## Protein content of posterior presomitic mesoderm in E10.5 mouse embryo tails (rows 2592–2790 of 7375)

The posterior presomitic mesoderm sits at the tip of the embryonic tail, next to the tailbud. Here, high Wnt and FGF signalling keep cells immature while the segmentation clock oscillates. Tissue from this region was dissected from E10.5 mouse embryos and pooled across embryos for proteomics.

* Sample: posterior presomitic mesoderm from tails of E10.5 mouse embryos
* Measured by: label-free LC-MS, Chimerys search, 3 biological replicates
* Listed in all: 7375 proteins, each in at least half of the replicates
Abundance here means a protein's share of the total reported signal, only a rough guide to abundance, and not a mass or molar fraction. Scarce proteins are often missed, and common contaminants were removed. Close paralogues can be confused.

| Rank | Gene | Amount (ppm) |
| --- | --- | --- |
| 2592 | Afg2a | 33 |
| 2593 | Arhgef40 | 33 |
| 2594 | Smad5 | 33 |
| 2595 | Atg5 | 33 |
| 2596 | Gale | 33 |
| 2597 | Arl8b | 32 |
| 2598 | Atp13a1 | 32 |
| 2599 | Pom121 | 32 |
| 2600 | Dimt1 | 32 |
| 2601 | Actbl2 | 32 |
| 2602 | Pex14 | 32 |
| 2603 | Iqgap2 | 32 |
| 2604 | Pnpt1 | 32 |
| 2605 | Thoc7 | 32 |
| 2606 | Spag9 | 32 |
| 2607 | Cstb | 32 |
| 2608 | Cdc27 | 32 |
| 2609 | Kdm5c | 32 |
| 2610 | Dcp1a | 32 |
| 2611 | Znf330 | 32 |
| 2612 | Wdr70 | 32 |
| 2613 | Nfkb1 | 32 |
| 2614 | Aldh4a1 | 32 |
| 2615 | Arfgap1 | 32 |
| 2616 | Scamp3 | 32 |
| 2617 | Ccdc22 | 32 |
| 2618 | Emilin1 | 32 |
| 2619 | Mrpl47 | 32 |
| 2620 | Plekha5 | 32 |
| 2621 | Gmpr2 | 32 |
| 2622 | Cnot10 | 32 |
| 2623 | Stn1 | 32 |
| 2624 | Bpgm | 32 |
| 2625 | Cryzl1 | 32 |
| 2626 | Plp2 | 32 |
| 2627 | Larp4b | 32 |
| 2628 | Herc1 | 32 |
| 2629 | Prune1 | 32 |
| 2630 | Glul | 32 |
| 2631 | Skic3 | 32 |
| 2632 | Rabggta | 31 |
| 2633 | Ndufb4 | 31 |
| 2634 | Rbm5 | 31 |
| 2635 | Mthfd2 | 31 |
| 2636 | Cep170 | 31 |
| 2637 | Phax | 31 |
| 2638 | Rer1 | 31 |
| 2639 | Ndufa7 | 31 |
| 2640 | Qtrt2 | 31 |
| 2641 | Cks1b | 31 |
| 2642 | Ctsz | 31 |
| 2643 | Ldb1 | 31 |
| 2644 | Nme1 | 31 |
| 2645 | Appl1 | 31 |
| 2646 | Vwa5a | 31 |
| 2647 | Tarbp1 | 31 |
| 2648 | Adi1 | 31 |
| 2649 | Supt4h1a | 31 |
| 2650 | Rraga | 31 |
| 2651 | Mrpl11 | 31 |
| 2652 | Lancl1 | 31 |
| 2653 | Rdh11 | 31 |
| 2654 | Bag2 | 31 |
| 2655 | Efhd2 | 31 |
| 2656 | Cdh1 | 31 |
| 2657 | Mau2 | 31 |
| 2658 | Ptpn12 | 31 |
| 2659 | Sap130 | 31 |
| 2660 | Grk2 | 31 |
| 2661 | Urb2 | 31 |
| 2662 | Cdk7 | 31 |
| 2663 | Ltv1 | 31 |
| 2664 | Ndufc2 | 31 |
| 2665 | Ndufs6 | 31 |
| 2666 | Dync2h1 | 31 |
| 2667 | Nde1 | 31 |
| 2668 | Glrx5 | 31 |
| 2669 | Ptp4a2 | 31 |
| 2670 | Virma | 31 |
| 2671 | Med1 | 31 |
| 2672 | Cbx2 | 30 |
| 2673 | Exoc7 | 30 |
| 2674 | Clptm1 | 30 |
| 2675 | Commd3 | 30 |
| 2676 | Smarcd2 | 30 |
| 2677 | Ndrg3 | 30 |
| 2678 | Tdp1 | 30 |
| 2679 | Mrpl3 | 30 |
| 2680 | Thyn1 | 30 |
| 2681 | Ext2 | 30 |
| 2682 | Osbpl11 | 30 |
| 2683 | Atp6v1c1 | 30 |
| 2684 | Ttc4 | 30 |
| 2685 | Tmem33 | 30 |
| 2686 | Selenbp1 | 30 |
| 2687 | Hbs1l | 30 |
| 2688 | Polr1c | 30 |
| 2689 | Zc3h13 | 30 |
| 2690 | Spc25 | 30 |
| 2691 | Ccnk | 30 |
| 2692 | Noc3l | 30 |
| 2693 | Ipo8 | 30 |
| 2694 | Mepce | 30 |
| 2695 | Zfp428 | 30 |
| 2696 | Abr | 30 |
| 2697 | Ankle2 | 30 |
| 2698 | Med17 | 30 |
| 2699 | Armc8 | 30 |
| 2700 | Abraxas2 | 30 |
| 2701 | Cpd | 30 |
| 2702 | Pgrmc2 | 30 |
| 2703 | Plod2 | 30 |
| 2704 | Parp2 | 30 |
| 2705 | Rbm27 | 30 |
| 2706 | Eny2 | 30 |
| 2707 | Lsm7 | 30 |
| 2708 | Dusp9 | 30 |
| 2709 | Nhlrc2 | 30 |
| 2710 | Urb1 | 30 |
| 2711 | Cnpy3 | 30 |
| 2712 | Zmpste24 | 30 |
| 2713 | Ints10 | 30 |
| 2714 | Lypla1 | 30 |
| 2715 | Mrpl2 | 30 |
| 2716 | Vps51 | 30 |
| 2717 | Tkfc | 30 |
| 2718 | Smap | 30 |
| 2719 | Adam10 | 30 |
| 2720 | Tbl2 | 30 |
| 2721 | Cdk17 | 30 |
| 2722 | Fntb | 30 |
| 2723 | Gak | 30 |
| 2724 | Abcd3 | 30 |
| 2725 | Nmt2 | 30 |
| 2726 | Gpsm1 | 30 |
| 2727 | Prkrip1 | 29 |
| 2728 | Ccdc12 | 29 |
| 2729 | Ppm1f | 29 |
| 2730 | Naa40 | 29 |
| 2731 | Fbxo22 | 29 |
| 2732 | Akr1b10 | 29 |
| 2733 | Dchs1 | 29 |
| 2734 | Pccb | 29 |
| 2735 | Ppm1a | 29 |
| 2736 | Impdh1 | 29 |
| 2737 | Mrpl37 | 29 |
| 2738 | Akap9 | 29 |
| 2739 | Med6 | 29 |
| 2740 | Ranbp9 | 29 |
| 2741 | Tia1 | 29 |
| 2742 | Znf629 | 29 |
| 2743 | Galnt1 | 29 |
| 2744 | Btf3l4 | 29 |
| 2745 | Ap4e1 | 29 |
| 2746 | Tmx1 | 29 |
| 2747 | Cetn2 | 29 |
| 2748 | Ubl7 | 29 |
| 2749 | Ctsa | 29 |
| 2750 | Hspbap1 | 29 |
| 2751 | Slc25a10 | 29 |
| 2752 | Emb | 29 |
| 2753 | Srsf4 | 29 |
| 2754 | Exoc4 | 29 |
| 2755 | Acadvl | 29 |
| 2756 | Txlng | 29 |
| 2757 | Ints2 | 29 |
| 2758 | Ciao1 | 29 |
| 2759 | Toe1 | 29 |
| 2760 | Dnaja3 | 29 |
| 2761 | Gne | 29 |
| 2762 | Apoe | 29 |
| 2763 | Aif1l | 29 |
| 2764 | Rpap1 | 29 |
| 2765 | Arhgap17 | 29 |
| 2766 | Mpi | 29 |
| 2767 | Snap47 | 29 |
| 2768 | Gpatch8 | 29 |
| 2769 | Map4k5 | 28 |
| 2770 | Rbfox2 | 28 |
| 2771 | Tmem43 | 28 |
| 2772 | Skic2 | 28 |
| 2773 | Paip2 | 28 |
| 2774 | Pdlim1 | 28 |
| 2775 | Ublcp1 | 28 |
| 2776 | Rpp30 | 28 |
| 2777 | Slc12a2 | 28 |
| 2778 | Polr1e | 28 |
| 2779 | Dnajc11 | 28 |
| 2780 | Sulf2 | 28 |
| 2781 | Pcyt1a | 28 |
| 2782 | Adprs | 28 |
| 2783 | Chst14 | 28 |
| 2784 | Dctn3 | 28 |
| 2785 | Ntmt1 | 28 |
| 2786 | Chd3 | 28 |
| 2787 | Ppp1r18 | 28 |
| 2788 | Tbc1d8b | 28 |
| 2789 | Ap5m1 | 28 |
| 2790 | Etfdh | 28 |